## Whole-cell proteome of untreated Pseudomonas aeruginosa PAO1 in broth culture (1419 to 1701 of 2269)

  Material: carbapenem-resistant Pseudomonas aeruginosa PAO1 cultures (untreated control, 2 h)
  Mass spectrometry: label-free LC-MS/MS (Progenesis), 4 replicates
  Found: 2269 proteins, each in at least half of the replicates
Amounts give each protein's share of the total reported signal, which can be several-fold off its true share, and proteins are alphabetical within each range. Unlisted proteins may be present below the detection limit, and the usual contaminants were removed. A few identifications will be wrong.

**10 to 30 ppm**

| id | protein |
| --- | --- |
| aceK | Isocitrate dehydrogenase kinase/phosphatase |
| alr | Alanine racemase, biosynthetic |
| apaH | Bis(5'-nucleosyl)-tetraphosphatase, symmetrical |
| apt | Adenine phosphoribosyltransferase |
| argR | HTH-type transcriptional regulator ArgR |
| bauA | Beta-alanine--pyruvate aminotransferase |
| ccmH | Cytochrome c-type biogenesis protein CcmH |
| cheB2 | Protein-glutamate methylesterase/protein-glutamine glutaminase 2 |
| clpV1 | AAA+ ATPase ClpV1 |
| cmoA | Carboxy-S-adenosyl-L-methionine synthase |
| coaX | Type III pantothenate kinase |
| cobB | Hydrogenobyrinate a,c-diamide synthase |
| cobH | Precorrin-8X methylmutase |
| dgt | Probable deoxyguanosinetriphosphate triphosphohydrolase |
| dnaE | DNA polymerase III subunit alpha |
| dsbD1 | Thiol:disulfide interchange protein DsbD 1 |
| eagT6 | Effector EagT6 |
| fdhE | Protein FdhE homolog |
| flgI | Flagellar P-ring protein |
| fliF | Flagellar M-ring protein |
| folE1 | GTP cyclohydrolase 1 1 |
| fumC2 | Fumarate hydratase class II 2 |
| gacA | Response regulator GacA |
| gmhB | D-glycero-beta-D-manno-heptose-1,7-bisphosphate 7-phosphatase |
| hemH | Ferrochelatase |
| hmp | Flavohemoprotein |
| ihfA | Integration host factor subunit alpha |
| ihfB | Integration host factor subunit beta |
| ispE | 4-diphosphocytidyl-2-C-methyl-D-erythritol kinase |
| ivy | Inhibitor of vertebrate lysozyme |
| kynB | Kynurenine formamidase |
| lasB | Elastase |
| ldcA | Lysine decarboxylase LdcA |
| ligA | DNA ligase |
| mcpK | Methyl-accepting chemotaxis protein McpK |
| mltF | Membrane-bound lytic murein transglycosylase F |
| mnmE | tRNA modification GTPase MnmE |
| modA | Tungstate/molybdate/chromate-binding protein ModA |
| nmoA | Nitronate monooxygenase |
| PA0065 | 5'-nucleotidase |
| PA0118 | hypothetical protein |
| PA0159 | probable transcriptional regulator |
| PA0162 | histidine porin OpdC |
| PA0167 | probable transcriptional regulator |
| PA0169 |  |
| PA0250 | conserved hypothetical protein |
| PA0350 | dihydrofolate reductase |
| PA0367 | probable transcriptional regulator |
| PA0389 | hypothetical protein |
| PA0413 | component of chemotactic signal transduction system |
| PA0419 | conserved hypothetical protein |
| PA0429 | hypothetical protein |
| PA0436 | probable transcriptional regulator |
| PA0486 | conserved hypothetical protein |
| PA0496 | conserved hypothetical protein |
| PA0502 | probable biotin biosynthesis protein bioH |
| PA0507 | probable acyl-CoA dehydrogenase |
| PA0510 |  |
| PA0603 |  |
| PA0705 | alpha-1,6-rhamnosyltransferase MigA |
| PA0732 | hypothetical protein |
| PA0769 | hypothetical protein |
| PA0770 | ribonuclease III |
| PA0794 | probable aconitate hydratase |
| PA0913 |  |
| PA0926 | hypothetical protein |
| PA0927 | D-lactate dehydrogenase (fermentative) |
| PA0944 | phosphoribosylaminoimidazole synthetase |
| PA0953 | probable thioredoxin |
| PA0959 | hypothetical protein |
| PA1036 | hypothetical protein |
| PA1047 | probable esterase |
| PA1066 | probable short-chain dehydrogenase |
| PA1076 | hypothetical protein |
| PA1112 | conserved hypothetical protein |
| PA1193 | hypothetical protein |
| PA1200 | conserved hypothetical protein |
| PA1203 | hypothetical protein |
| PA1204 | NAD(P)H-dependent FMN reductase PA1204 |
| PA1205 | Putative quercetin 2,3-dioxygenase PA1205 |
| PA1373 | 3-oxoacyl-acyl carrier protein synthase II |
| PA1377 | conserved hypothetical protein |
| PA1433 | conserved hypothetical protein |
| PA1442 | conserved hypothetical protein |
| PA1521 | probable guanine deaminase |
| PA1527 | conserved hypothetical protein |
| PA1533 | Nucleoid-associated protein PA1533 |
| PA1545 | Uncharacterized protein PA1545 |
| PA1558 | hypothetical protein |
| PA1571 | hypothetical protein |
| PA1639 | hypothetical protein |
| PA1654 | probable aminotransferase |
| PA1666 |  |
| PA1733 | conserved hypothetical protein |
| PA1742 | Glutamine amidotransferase class I |
| PA1749 | hypothetical protein |
| PA1799 | two-component response regulator, ParR |
| PA1807 |  |
| PA1857 | conserved hypothetical protein |
| PA1874 | hypothetical protein |
| PA1881 | probable oxidoreductase |
| PA1913 | hypothetical protein |
| PA1940 | hypothetical protein |
| PA2020 |  |
| PA2062 | probable pyridoxal-phosphate dependent enzyme |
| PA2196 | TetR family transcriptional regulator |
| PA2199 | probable dehydrogenase |
| PA2236 |  |
| PA2238 |  |
| PA2264 | conserved hypothetical protein |
| PA2318 | hypothetical protein |
| PA2329 | probable ATP-binding component of ABC transporter |
| PA2453 | hypothetical protein |
| PA2540 | conserved hypothetical protein |
| PA2577 | probable transcriptional regulator |
| PA2683 | probable serine/threonine dehydratase, degradative |
| PA2691 | conserved hypothetical protein |
| PA2725 | probable chaperone |
| PA2787 | carboxypeptidase G2 precursor |
| PA2812 | probable ATP-binding component of ABC transporter |
| PA2822 | conserved hypothetical protein |
| PA2841 | probable enoyl-CoA hydratase/isomerase |
| PA2885 | putative repressor of atu genes |
| PA2897 | probable transcriptional regulator |
| PA2903 | precorrin-3 methylase CobJ |
| PA2949 | probable lipase |
| PA2972 | 7-methyl-GTP pyrophosphatase |
| PA2982 | conserved hypothetical protein |
| PA2990 | probable phosphodiesterase |
| PA3019 | probable ATP-binding component of ABC transporter |
| PA3041 | hypothetical protein |
| PA3042 | hypothetical protein |
| PA3046 | conserved hypothetical protein |
| PA3053 | probable hydrolytic enzyme |
| PA3056 | hypothetical protein |
| PA3081 | conserved hypothetical protein |
| PA3093 | hypothetical protein |
| PA3111 | folylpolyglutamate synthetase |
| PA3127 | hypothetical protein |
| PA3128 | probable short-chain dehydrogenase |
| PA3196 | hypothetical protein |
| PA3287 | Putative ankyrin repeat protein PA3287 |
| PA3418 | leucine dehydrogenase |
| PA3426 | probable enoyl CoA-hydratase/isomerase |
| PA3469 | conserved hypothetical protein |
| PA3495 | endonuclease III |
| PA3524 | lactoylglutathione lyase |
| PA3560 | phosphotransferase system transporter fructose-specific IIBC component, FruA |
| PA3587 | transcriptional regulator MetR |
| PA3623 | Lipoprotein NlpD/LppB homolog |
| PA3628 | putative esterase |
| PA3675 | hypothetical protein |
| PA3696 | conserved hypothetical protein |
| PA3702 |  |
| PA3759 | probable aminotransferase |
| PA3768 | probable metallo-oxidoreductase |
| PA3797 | conserved hypothetical protein |
| PA3886 | hypothetical protein |
| PA3923 | hypothetical protein |
| PA3948 | Two-component response regulator RocA1 |
| PA3972 | probable acyl-CoA dehydrogenase |
| PA3983 | conserved hypothetical protein |
| PA4062 | hypothetical protein |
| PA4157 | probable transcriptional regulator |
| PA4229 | pyochelin biosynthetic protein PchC |
| PA4278 | hypothetical protein |
| PA4280 | BirA bifunctional protein |
| PA4292 | probable phosphate transporter |
| PA4316 | exodeoxyribonuclease I |
| PA4345 | hypothetical protein |
| PA4348 | conserved hypothetical protein |
| PA4362 | hypothetical protein |
| PA4381 | two-component response regulator ColR |
| PA4390 | hypothetical protein |
| PA4394 | conserved hypothetical protein |
| PA4399 | conserved hypothetical protein |
| PA4478 | dTTP/UTP pyrophosphatase |
| PA4498 | metallo-dipeptidase aeruginosa, MdpA |
| PA4500 | Dipeptide-binding protein |
| PA4505 | dipeptide ABC transporter ATP-binding protein DppD |
| PA4564 | conserved hypothetical protein |
| PA4577 | hypothetical protein |
| PA4604 | conserved hypothetical protein |
| PA4618 | hypothetical protein |
| PA4626 | glycerate dehydrogenase |
| PA4631 | hypothetical protein |
| PA4633 | probable chemotaxis transducer |
| PA4644 | hypothetical protein |
| PA4657 | hypothetical protein |
| PA4689 | hypothetical protein |
| PA4708 | Heme-transport protein, PhuT |
| PA4738 | UPF0337 protein PA4738 |
| PA4769 | probable transcriptional regulator |
| PA4812 | formate dehydrogenase-O, major subunit |
| PA4832 | probable short-chain dehydrogenase |
| PA4874 | conserved hypothetical protein |
| PA4949 | conserved hypothetical protein |
| PA4959 |  |
| PA4992 | hypothetical protein |
| PA4998 | conserved hypothetical protein |
| PA5000 | alpha-1,3-rhamnosyltransferase WapR |
| PA5010 | UDP-glucose:(heptosyl) LPS alpha 1,3-glucosyltransferase WaaG |
| PA5012 | heptosyltransferase II |
| PA5019 | conserved hypothetical protein |
| PA5047 | hypothetical protein |
| PA5108 | hypothetical protein |
| PA5115 | conserved hypothetical protein |
| PA5122 | hypothetical protein |
| PA5133 | conserved hypothetical protein |
| PA5137 | hypothetical protein |
| PA5138 | hypothetical protein |
| PA5139 | hypothetical protein |
| PA5175 | 3,5-bisphosphate nucleotidase CysQ |
| PA5198 | Murein tetrapeptide carboxypeptidase |
| PA5206 | acetylornithine deacetylase |
| PA5210 | probable secretion pathway ATPase |
| PA5229 | conserved hypothetical protein |
| PA5252 | probable ATP-binding component of ABC transporter |
| PA5268 | magnesium/cobalt transport protein |
| PA5289 | hypothetical protein |
| PA5313 | Transaminase |
| PA5346 |  |
| PA5376 |  |
| PA5423 | hypothetical protein |
| PA5443 | DNA helicase II |
| PA5479 | proton-glutamate symporter |
| PA5498 |  |
| PA5545 | conserved hypothetical protein |
| pbpG | D-alanyl-D-alanine endopeptidase |
| phoB | Phosphate regulon transcriptional regulatory protein PhoB |
| pilB | Type IV pilus assembly ATPase PilB |
| pilE | Type IV pilus non-core minor pilin PilE |
| pilU | Type IV pilus ATPase PilU |
| pmrB | Sensor protein kinase PmrB |
| pncB1 | Nicotinate phosphoribosyltransferase 1 |
| polA | DNA polymerase I |
| potA2 | Spermidine/putrescine import ATP-binding protein PotA 2 |
| potD | Putrescine/cadaverine-binding protein |
| queA | S-adenosylmethionine:tRNA ribosyltransferase-isomerase |
| queC | 7-cyano-7-deazaguanine synthase |
| quiP | Acyl-homoserine lactone acylase QuiP |
| rapA | RNA polymerase-associated protein RapA |
| recR | Recombination protein RecR |
| rimK | Probable alpha-L-glutamate ligase |
| rimP | Ribosome maturation factor RimP |
| rlmN | Dual-specificity RNA methyltransferase RlmN |
| rlpA | Endolytic peptidoglycan transglycosylase RlpA |
| rluC | Ribosomal large subunit pseudouridine synthase C |
| rnpA | Ribonuclease P protein component |
| rpoN | RNA polymerase sigma-54 factor |
| rsmC | Ribosomal RNA small subunit methyltransferase C |
| ruvB | Holliday junction branch migration complex subunit RuvB |
| selU | tRNA 2-selenouridine synthase |
| thiE | Thiamine-phosphate synthase |
| thiI | tRNA sulfurtransferase |
| thrB | Homoserine kinase |
| tlpQ | Methyl-accepting chemotaxis protein TlpQ |
| tonB | Protein TonB |
| tpm | Thiopurine S-methyltransferase |
| trmA | tRNA/tmRNA (uracil-C(5))-methyltransferase |
| trpF | N-(5'-phosphoribosyl)anthranilate isomerase |
| ubiC | Probable chorismate pyruvate-lyase |
| uppS | Ditrans,polycis-undecaprenyl-diphosphate synthase ((2E,6E)-farnesyl-diphosphate specific) |
| uvrA | UvrABC system protein A |
| xcpR | Type II secretion system protein E |
| xcpY | Type II secretion system protein L |
| xcpZ | Type II secretion system protein M |

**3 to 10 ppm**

| id | name |
| --- | --- |
| cobT | Nicotinate-nucleotide--dimethylbenzimidazole phosphoribosyltransferase |
| dtd | D-aminoacyl-tRNA deacylase |
| nqrD | Na(+)-translocating NADH-quinone reductase subunit D |
| PA0284 | hypothetical protein |
| PA1027 | delta1-Piperideine-6-carboxylate dehydrogenase |
| PA1808 |  |
| PA2363 |  |
| PA3676 |  |
| PA4428 | stringent starvation protein A |
| PA4506 | dipeptide ABC transporter ATP-binding protein DppF |
| PA4679 | hypothetical protein |
| PA5003 | Mig-14-like protein |
| PA5074 | probable ATP-binding component of ABC transporter |
| PA5199 |  |
| PA5485 |  |
| truA | tRNA pseudouridine synthase A |